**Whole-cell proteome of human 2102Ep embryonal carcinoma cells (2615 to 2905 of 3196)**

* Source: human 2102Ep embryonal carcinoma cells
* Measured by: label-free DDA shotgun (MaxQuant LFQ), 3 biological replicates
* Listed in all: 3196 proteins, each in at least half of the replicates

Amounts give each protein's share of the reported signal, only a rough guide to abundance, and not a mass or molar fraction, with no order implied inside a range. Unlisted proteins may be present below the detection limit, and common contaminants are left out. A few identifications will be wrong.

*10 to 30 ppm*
ABCC1 (Multidrug resistance-associated protein 1) [P33527]; AGPAT1 (1-acyl-sn-glycerol-3-phosphate acyltransferase alpha) [Q99943]; ALG1 (Chitobiosyldiphosphodolichol beta-mannosyltransferase) [Q9BT22]; ALKBH5 (RNA demethylase ALKBH5) [Q6P6C2]; ARIH1 (E3 ubiquitin-protein ligase ARIH1) [Q9Y4X5]; CARMIL1 (F-actin-uncapping protein LRRC16A) [Q5VZK9]; CLTCL1 (Clathrin heavy chain 2) [P53675]; CSTF2T (Cleavage stimulation factor subunit 2 tau variant) [Q9H0L4]; DNAJC2 (DnaJ homolog subfamily C member 2) [Q99543]; DSG2 (Desmoglein-2) [Q14126]; GLUL (Glutamine synthetase) [P15104]; GSTM4 (Glutathione S-transferase Mu 4) [Q03013]; INF2 (Inverted formin-2) [Q27J81].
ITM2C (Integral membrane protein 2C) [Q9NQX7]; IWS1 (Protein IWS1 homolog) [Q96ST2]; LARP4 (La-related protein 4) [Q71RC2]; MAP2K4 (Dual specificity mitogen-activated protein kinase kinase 4) [P45985]; MAP4K4 (Mitogen-activated protein kinase kinase kinase kinase 4) [O95819]; ME1 (NADP-dependent malic enzyme) [P48163]; MORF4L1 (Mortality factor 4-like protein 1) [Q9UBU8]; NDC1 (Nucleoporin NDC1) [Q9BTX1]; NDUFA12 (NADH dehydrogenase [ubiquinone] 1 alpha subcomplex subunit 12) [Q9UI09]; NDUFB7 (NADH dehydrogenase [ubiquinone] 1 beta subcomplex subunit 7) [P17568]; NOB1 (RNA-binding protein NOB1) [Q9ULX3]; NUP88 (Nuclear pore complex protein Nup88) [Q99567]; ORC3 (Origin recognition complex subunit 3) [Q9UBD5].
PC (Pyruvate carboxylase, mitochondrial) [P11498]; PHAX (Phosphorylated adapter RNA export protein) [Q9H814]; PLPBP (Pyridoxal phosphate homeostasis protein) [O94903]; RBM12B (RNA-binding protein 12B) [Q8IXT5]; RBM19 (Probable RNA-binding protein 19) [Q9Y4C8]; RBM27 (RNA-binding protein 27) [Q9P2N5]; SAR1B (Small COPII coat GTPase SAR1B) [Q9Y6B6]; SCAMP4 (Secretory carrier-associated membrane protein 4) [Q969E2]; SKIC2 (Superkiller complex protein 2) [Q15477]; SLC4A1AP (Kanadaptin) [Q9BWU0]; STX12 (Syntaxin-12) [Q86Y82]; TBC1D5 (TBC1 domain family member 5) [Q92609]; TBL2 (Transducin beta-like protein 2) [Q9Y4P3].
TTF2 (Transcription termination factor 2) [Q9UNY4]; ZC3H14 (Zinc finger CCCH domain-containing protein 14) [Q6PJT7]; ZPR1 (Zinc finger protein ZPR1) [O75312].

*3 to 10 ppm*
AACS (Acetoacetyl-CoA synthetase) [Q86V21]; ABCB7 (Iron-sulfur clusters transporter ABCB7, mitochondrial) [O75027]; ACOX1 (Peroxisomal acyl-coenzyme A oxidase 1) [Q15067]; ADA (Adenosine deaminase) [P00813]; AGO1/AGO4 (Protein argonaute-1) [Q9UL18]; AIF1L (Allograft inflammatory factor 1-like) [Q9BQI0]; AKAP8 (A-kinase anchor protein 8) [O43823]; ALG10B/ALG10 (Dol-P-Glc:Glc(2)Man(9)GlcNAc(2)-PP-Dol alpha-1,2-glucosyltransferase) [Q5I7T1]; ALG6 (Dolichyl pyrophosphate Man9GlcNAc2 alpha-1,3-glucosyltransferase) [Q9Y672].
ANAPC7 (Anaphase-promoting complex subunit 7) [Q9UJX3]; ARFGAP2 (ADP-ribosylation factor GTPase-activating protein 2) [Q8N6H7]; ARHGEF1 (Rho guanine nucleotide exchange factor 1) [Q92888]; ARHGEF18 (Rho guanine nucleotide exchange factor 18) [Q6ZSZ5]; ARID3A (AT-rich interactive domain-containing protein 3A) [Q99856]; ARMC1 (Armadillo repeat-containing protein 1) [Q9NVT9]; ARMCX3 (Armadillo repeat-containing X-linked protein 3) [Q9UH62]; ARPP19 (cAMP-regulated phosphoprotein 19) [P56211]; ASPSCR1 (Tether containing UBX domain for GLUT4) [Q9BZE9].
BAIAP2 (BAR/IMD domain-containing adapter protein 2) [Q9UQB8]; BRCC3 (Lys-63-specific deubiquitinase BRCC36) [P46736]; BRK1 (Protein BRICK1) [Q8WUW1]; C11orf54 (Ester hydrolase C11orf54) [Q9H0W9]; C1orf122 (Uncharacterized protein C1orf122) [Q6ZSJ8]; CAP2 (Adenylyl cyclase-associated protein 2) [P40123]; CAPN5 (Calpain-5) [O15484]; CASK (Peripheral plasma membrane protein CASK) [O14936]; CAV2 (Caveolin-2) [P51636].
CCDC51 (Mitochondrial potassium channel) [Q96ER9]; CCNH (Cyclin-H) [P51946]; CCS (Copper chaperone for superoxide dismutase) [O14618]; CDC34 (Ubiquitin-conjugating enzyme E2 R1) [P49427]; CDC42BPB (Serine/threonine-protein kinase MRCK beta) [Q9Y5S2]; CDCA7L (Cell division cycle-associated 7-like protein) [Q96GN5]; CDK9 (Cyclin-dependent kinase 9) [P50750]; CETN2 (Centrin-2) [P41208]; CHAMP1 (Chromosome alignment-maintaining phosphoprotein 1) [Q96JM3].
CHD1L (Chromodomain-helicase-DNA-binding protein 1-like) [Q86WJ1]; CHMP1B (Charged multivesicular body protein 1b) [Q7LBR1]; CMTR1 (Cap-specific mRNA (nucleoside-2'-O-)-methyltransferase 1) [Q8N1G2]; CNOT11 (CCR4-NOT transcription complex subunit 11) [Q9UKZ1]; COA6 (Cytochrome c oxidase assembly factor 6 homolog) [Q5JTJ3]; COG6 (Conserved oligomeric Golgi complex subunit 6) [Q9Y2V7]; COL1A2 (Collagen alpha-2(I) chain) [P08123]; CRLF3 (Cytokine receptor-like factor 3) [Q8IUI8]; CTDP1 (RNA polymerase II subunit A C-terminal domain phosphatase) [Q9Y5B0].
CWF19L1 (CWF19-like protein 1) [Q69YN2]; CYGB (Cytoglobin) [Q8WWM9]; DCAF13 (DDB1- and CUL4-associated factor 13) [Q9NV06]; DCAF7 (DDB1- and CUL4-associated factor 7) [P61962]; DCTD (Deoxycytidylate deaminase) [P32321]; DCUN1D1 (DCN1-like protein) [C9JVE2]; DDAH2 (Putative hydrolase DDAH2) [O95865]; DDB2 (DNA damage-binding protein 2) [Q92466]; DDX49 (Probable ATP-dependent RNA helicase DDX49) [Q9Y6V7].
DDX50 (ATP-dependent RNA helicase DDX50) [Q9BQ39]; DERA (Deoxyribose-phosphate aldolase) [Q9Y315]; DHX29 (ATP-dependent RNA helicase DHX29) [Q7Z478]; DHX8 (ATP-dependent RNA helicase DHX8) [Q14562]; DNAJC17 (DnaJ homolog subfamily C member 17) [Q9NVM6]; DNTTIP2 (Deoxynucleotidyltransferase terminal-interacting protein 2) [Q5QJE6]; DOHH (Deoxyhypusine hydroxylase) [Q9BU89]; DPP9 (Dipeptidyl peptidase 9) [Q86TI2]; DSCC1 (Sister chromatid cohesion protein DCC1) [Q9BVC3].
DYNLT3 (Dynein light chain Tctex-type 3) [P51808]; ECE1 (Endothelin-converting enzyme 1) [P42892]; EFL1 (Elongation factor-like GTPase 1) [Q7Z2Z2]; EHD4 (EH domain-containing protein 4) [Q9H223]; EIF2B5 (Translation initiation factor eIF2B subunit epsilon) [Q13144]; EIF4EBP1 (Eukaryotic translation initiation factor 4E-binding protein 1) [Q13541]; EIF4G3 (Eukaryotic translation initiation factor 4 gamma 3) [O43432]; ELOA (Elongin-A) [Q14241]; EMC3 (ER membrane protein complex subunit 3) [Q9P0I2].
EPHA2 (Ephrin type-A receptor 2) [P29317]; EPS8L2 (Epidermal growth factor receptor kinase substrate 8-like protein 2) [Q9H6S3]; EXOC5 (Exocyst complex component 5) [O00471]; EXOSC6 (Exosome complex component MTR3) [Q5RKV6]; EXOSC8 (Exosome complex component RRP43) [Q96B26]; FANCD2 (Fanconi anemia group D2 protein) [Q9BXW9]; FASTKD5 (FAST kinase domain-containing protein 5, mitochondrial) [Q7L8L6]; FIBP (Acidic fibroblast growth factor intracellular-binding protein) [O43427]; FKBP11 (Peptidyl-prolyl cis-trans isomerase FKBP11) [Q9NYL4].
FRG1 (Protein FRG1) [Q14331]; GALNS (N-acetylgalactosamine-6-sulfatase) [P34059]; GCDH (Glutaryl-CoA dehydrogenase, mitochondrial) [Q92947]; GEMIN2 (Gem-associated protein 2) [O14893]; GET4 (Golgi to ER traffic protein 4 homolog) [Q7L5D6]; GIPC1 (PDZ domain-containing protein GIPC1) [O14908]; GK/GK3 (Glycerol kinase) [P32189]; GLIPR2 (Golgi-associated plant pathogenesis-related protein 1) [Q9H4G4]; GNAI3 (Guanine nucleotide-binding protein G(i) subunit alpha-3) [P08754].
GOLGA4 (Golgin subfamily A member 4) [Q13439]; GOSR2 (Golgi SNAP receptor complex member 2) [O14653]; GPKOW (G-patch domain and KOW motifs-containing protein) [Q92917]; GPN1 (GPN-loop GTPase 1) [Q9HCN4]; GPT2 (Alanine aminotransferase 2) [Q8TD30]; GPX8 (Probable glutathione peroxidase 8) [Q8TED1]; GTF3C4 (General transcription factor 3C polypeptide 4) [Q9UKN8]; GTPBP10 (GTP-binding protein 10) [A4D1E9]; GUSB (Beta-glucuronidase) [P08236].
HDDC2 (5'-deoxynucleotidase HDDC2) [Q7Z4H3]; HEATR3 (HEAT repeat-containing protein 3) [Q7Z4Q2]; HPCAL1 (Hippocalcin-like protein 1) [P37235]; HPF1 (Histone PARylation factor 1) [Q9NWY4]; HS1BP3 (HCLS1-binding protein 3) [Q53T59]; ITGB5 (Integrin beta-5) [P18084]; KCMF1 (E3 ubiquitin-protein ligase KCMF1) [Q9P0J7]; KIAA1614 (Uncharacterized protein KIAA1614) [Q5VZ46]; KIF1A (Kinesin-like protein KIF1A) [Q12756].
KIF2A (Kinesin-like protein KIF2A) [O00139]; L2HGDH (L-2-hydroxyglutarate dehydrogenase, mitochondrial) [Q9H9P8]; LACTB (Serine beta-lactamase-like protein LACTB, mitochondrial) [P83111]; LAMA5 (Laminin subunit alpha-5) [O15230]; LAMTOR5 (Ragulator complex protein LAMTOR5) [O43504]; LANCL2 (LanC-like protein 2) [Q9NS86]; LCMT1 (Leucine carboxyl methyltransferase 1) [Q9UIC8]; LRRFIP1 (Leucine-rich repeat flightless-interacting protein 1) [Q32MZ4]; MAD1L1 (Mitotic spindle assembly checkpoint protein MAD1) [Q9Y6D9].
MAN2A1 (Alpha-mannosidase 2) [Q16706]; MAPK14 (Mitogen-activated protein kinase 14) [Q16539]; MCAM (Cell surface glycoprotein MUC18) [P43121]; MCCC1 (Methylcrotonoyl-CoA carboxylase subunit alpha, mitochondrial) [Q96RQ3]; MCCC2 (Methylcrotonoyl-CoA carboxylase beta chain, mitochondrial) [Q9HCC0]; MEST (Mesoderm-specific transcript homolog protein) [Q5EB52]; MIEN1 (Migration and invasion enhancer 1) [Q9BRT3]; MRI1 (Methylthioribose-1-phosphate isomerase) [Q9BV20]; MRPL41 (Large ribosomal subunit protein mL41) [Q8IXM3].
MRPL47 (Large ribosomal subunit protein uL29m) [Q9HD33]; MRPL53 (Large ribosomal subunit protein mL53) [Q96EL3]; MRPL9 (Large ribosomal subunit protein bL9m) [Q9BYD2]; MRPS18B (Small ribosomal subunit protein mS40) [Q9Y676]; MRPS6 (Small ribosomal subunit protein bS6m) [P82932]; MSMO1 (Methylsterol monooxygenase 1) [Q15800]; MT-ND1 (NADH-ubiquinone oxidoreductase chain 1) [P03886]; MTX1 (Metaxin-1) [Q13505]; MYO1E (Unconventional myosin-Ie) [Q12965].
NAA20 (N-alpha-acetyltransferase 20) [P61599]; NCAPH (Condensin complex subunit 2) [Q15003]; NCBP2 (Nuclear cap-binding protein subunit 2) [P52298]; NDUFA6 (NADH dehydrogenase [ubiquinone] 1 alpha subcomplex subunit 6) [P56556]; NDUFAF2 (NADH dehydrogenase [ubiquinone] 1 alpha subcomplex assembly factor 2) [Q8N183]; NDUFB6 (NADH dehydrogenase [ubiquinone] 1 beta subcomplex subunit 6) [O95139]; NDUFB8 (NADH dehydrogenase [ubiquinone] 1 beta subcomplex subunit 8, mitochondrial) [O95169]; NFKB2 (Nuclear factor NF-kappa-B p100 subunit) [Q00653]; NHLRC2 (NHL repeat-containing protein 2) [Q8NBF2].
NME3 (Nucleoside diphosphate kinase 3) [Q13232]; NOL10 (Nucleolar protein 10) [Q9BSC4]; NOSIP (Nitric oxide synthase-interacting protein) [Q9Y314]; NUDCD3 (NudC domain-containing protein 3) [Q8IVD9]; ORC4 (Origin recognition complex subunit 4) [O43929]; OSBPL9 (Oxysterol-binding protein-related protein 9) [Q96SU4]; OSGEP (tRNA N6-adenosine threonylcarbamoyltransferase) [Q9NPF4]; OTUD6B (Deubiquitinase OTUD6B) [Q8N6M0]; P3H3 (Prolyl 3-hydroxylase 3) [Q8IVL6].
PAF1 (RNA polymerase II-associated factor 1 homolog) [Q8N7H5]; PARG (Poly(ADP-ribose) glycohydrolase) [Q86W56]; PARP4 (Protein mono-ADP-ribosyltransferase PARP4) [Q9UKK3]; PDCL3 (Phosducin-like protein 3) [Q9H2J4]; PDHX (Pyruvate dehydrogenase protein X component, mitochondrial) [O00330]; PIGK (GPI-anchor transamidase) [Q92643]; PIGT (GPI-anchor transamidase component PIGT) [Q969N2]; PITPNA (Phosphatidylinositol transfer protein alpha isoform) [Q00169]; POGZ (Pogo transposable element with ZNF domain) [Q7Z3K3].
POLR2I (DNA-directed RNA polymerase II subunit RPB9) [P36954]; PPFIBP1 (Liprin-beta-1) [Q86W92]; PPIC (Peptidyl-prolyl cis-trans isomerase C) [P45877]; PPM1A (Protein phosphatase 1A) [P35813]; PPP2R5C (Serine/threonine-protein phosphatase 2A 56 kDa regulatory subunit gamma isoform) [Q13362]; PPP4R1 (Serine/threonine-protein phosphatase 4 regulatory subunit 1) [Q8TF05]; PPP4R2 (Serine/threonine-protein phosphatase 4 regulatory subunit 2) [Q9NY27]; PRKAR2B (cAMP-dependent protein kinase type II-beta regulatory subunit) [P31323]; PRPS2 (Ribose-phosphate pyrophosphokinase 2) [P11908].
PSMD5 (26S proteasome non-ATPase regulatory subunit 5) [Q16401]; PSMG2 (Proteasome assembly chaperone 2) [Q969U7]; PTK7 (Inactive tyrosine-protein kinase 7) [Q13308]; PYCARD (Apoptosis-associated speck-like protein containing a CARD) [Q9ULZ3]; RAF1/ARAF/BRAF (RAF proto-oncogene serine/threonine-protein kinase) [P04049]; RANBP6 (Ran-binding protein 6) [O60518]; RAP1A (Ras-related protein Rap-1A) [P62834]; RBMS1 (RNA-binding motif, single-stranded-interacting protein 1) [P29558]; RETREG3 (Reticulophagy regulator 3) [Q86VR2].
RETSAT (All-trans-retinol 13,14-reductase) [Q6NUM9]; RFC1 (Replication factor C subunit 1) [P35251]; RHOT1 (Mitochondrial Rho GTPase 1) [Q8IXI2]; RIC8A (Chaperone Ric-8A) [Q9NPQ8]; RMND1 (Required for meiotic nuclear division protein 1 homolog) [Q9NWS8]; RPAP1 (RNA polymerase II-associated protein 1) [Q9BWH6]; RPIA (Ribose-5-phosphate isomerase) [P49247]; RPS4Y1 (Small ribosomal subunit protein eS4, Y isoform 1) [P22090]; RRP15 (RRP15-like protein) [Q9Y3B9].
RRP7A (Ribosomal RNA-processing protein 7 homolog A) [Q9Y3A4]; RWDD1 (RWD domain-containing protein 1) [Q9H446]; SAAL1 (Protein SAAL1) [Q96ER3]; SENP3 (Sentrin-specific protease 3) [Q9H4L4]; SH3GLB2 (Endophilin-B2) [Q9NR46]; SLC25A22 (Mitochondrial glutamate carrier 1) [Q9H936]; SLC30A7 (Zinc transporter 7) [Q8NEW0]; SLC44A1 (Choline transporter-like protein 1) [Q8WWI5]; SLC44A2 (Choline transporter-like protein 2) [Q8IWA5].
SLC4A7 (Sodium bicarbonate cotransporter 3) [Q9Y6M7]; SLC5A6 (Sodium-dependent multivitamin transporter) [Q9Y289]; SLC7A5 (Large neutral amino acids transporter small subunit 1) [Q01650]; SLC9A1 (Sodium/hydrogen exchanger 1) [P19634]; SMPDL3B (Acid sphingomyelinase-like phosphodiesterase 3b) [Q92485]; SNX1 (Sorting nexin-1) [Q13596]; SPAG7 (Sperm-associated antigen 7) [O75391]; SPIN1 (Spindlin-1) [Q9Y657]; SPINT2 (Kunitz-type protease inhibitor 2) [O43291].
SPNS1 (Protein spinster homolog 1) [Q9H2V7]; SQLE (Squalene monooxygenase) [Q14534]; SRA1 (Steroid receptor RNA activator 1) [Q9HD15]; STX8 (Syntaxin-8) [Q9UNK0]; SULT1A1/SULT1A2 (Sulfotransferase 1A1) [P50225]; TCIRG1 (V-type proton ATPase 116 kDa subunit a 3) [Q13488]; TIMM23B/TIMM23 (Mitochondrial import inner membrane translocase subunit Tim23B) [Q5SRD1]; TIMM8B (Mitochondrial import inner membrane translocase subunit Tim8 B) [Q9Y5J9]; TLN2 (Talin-2) [Q9Y4G6].
TMEM245 (Transmembrane protein 245) [Q9H330]; TMEM87A (Transmembrane protein 87A) [Q8NBN3]; TMX2 (Thioredoxin-related transmembrane protein 2) [Q9Y320]; TOLLIP (Toll-interacting protein) [Q9H0E2]; TRIP4 (Activating signal cointegrator 1) [Q15650]; TRIR (Telomerase RNA component interacting RNase) [Q9BQ61]; TRMT6 (tRNA (adenine(58)-N(1))-methyltransferase non-catalytic subunit TRM6) [Q9UJA5]; TSPAN14 (Tetraspanin-14) [Q8NG11]; TSTD1 (Thiosulfate:glutathione sulfurtransferase) [Q8NFU3].
TUBGCP2 (Gamma-tubulin complex component 2) [Q9BSJ2]; TXNDC9 (Thioredoxin domain-containing protein 9) [O14530]; UBE2E2/UBE2E3 (Ubiquitin-conjugating enzyme E2 E2) [Q96LR5]; UBE2R2 (Ubiquitin-conjugating enzyme E2 R2) [Q712K3]; UBE3A (Ubiquitin-protein ligase E3A) [Q05086]; UBL4A (Ubiquitin-like protein 4A) [P11441]; UNC119 (Protein unc-119 homolog A) [Q13432]; USP32 (Ubiquitin carboxyl-terminal hydrolase 32) [Q8NFA0]; UTP3 (Something about silencing protein 10) [Q9NQZ2].
VIRMA (Protein virilizer homolog) [Q69YN4]; VPS18 (Vacuolar protein sorting-associated protein 18 homolog) [Q9P253]; VPS45 (Vacuolar protein sorting-associated protein 45) [Q9NRW7]; WBP2 (WW domain-binding protein 2) [Q969T9]; WDFY1 (WD repeat and FYVE domain-containing protein 1) [Q8IWB7]; WDR26 (WD repeat-containing protein 26) [Q9H7D7]; WLS (Protein wntless homolog) [Q5T9L3]; WTAP (Pre-mRNA-splicing regulator WTAP) [Q15007]; XAB2 (Pre-mRNA-splicing factor SYF1) [Q9HCS7].
XPO4 (Exportin-4) [Q9C0E2]; YY2/YY1/ZFP42 (Transcription factor YY2) [O15391]; ZC3H11A (Zinc finger CCCH domain-containing protein 11A) [O75152]; ZC3H6 (Zinc finger CCCH domain-containing protein 6) [P61129]; ZCCHC8 (Zinc finger CCHC domain-containing protein 8) [Q6NZY4]; ZNF622 (Cytoplasmic 60S subunit biogenesis factor ZNF622) [Q969S3].